**Tagged DICER pull-down from human HEK293T cells infected with Semliki Forest virus versus mock**

Semliki Forest virus is a mosquito-borne alphavirus with a positive-strand RNA genome whose replication produces double-stranded RNA, a trigger for both RNA silencing and interferon-linked antiviral sensors such as the kinase PKR. FLAG-HA-tagged human DICER expressed in DICER-knockout HEK293T cells was pulled down with anti-HA beads from cells infected for 6 hours at an MOI of 2 or mock-infected, to see how infection alters DICER's partners.

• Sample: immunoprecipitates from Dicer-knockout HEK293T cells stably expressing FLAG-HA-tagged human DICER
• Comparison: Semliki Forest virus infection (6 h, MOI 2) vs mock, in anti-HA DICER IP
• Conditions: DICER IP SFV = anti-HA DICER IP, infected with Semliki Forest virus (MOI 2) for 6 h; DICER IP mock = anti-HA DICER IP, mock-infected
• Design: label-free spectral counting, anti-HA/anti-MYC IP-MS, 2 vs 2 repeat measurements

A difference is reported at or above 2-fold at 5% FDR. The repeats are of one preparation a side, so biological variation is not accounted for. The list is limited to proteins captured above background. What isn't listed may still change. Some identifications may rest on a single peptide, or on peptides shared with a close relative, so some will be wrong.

Of 1051 proteins compared, none was higher and 2 lower in “DICER IP SFV” than in “DICER IP mock”.

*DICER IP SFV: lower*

| Symbol | Name | Fold change | Consistent replicates |
| --- | --- | --- | --- |
| RPL32 | Large ribosomal subunit protein eL32 | 11-fold | 2/2 |

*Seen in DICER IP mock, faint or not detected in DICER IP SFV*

| Gene name | Description | Replicates detected |
| --- | --- | --- |
| RPL17 | Large ribosomal subunit protein uL22 | 2/2 |

Two ribosomal proteins of the large subunit, eL32 and uL22, are reduced in the DICER pull-down after infection, consistent with less ribosome-associated material co-purifying. Weaker infection-dependent gains in dsRNA-binding proteins may not reach significance with so few replicates, so the absence of increases here should not be read as proof that DICER's partners are unchanged. The two replicates per condition are technical repeats from one cell line, not independent biological samples.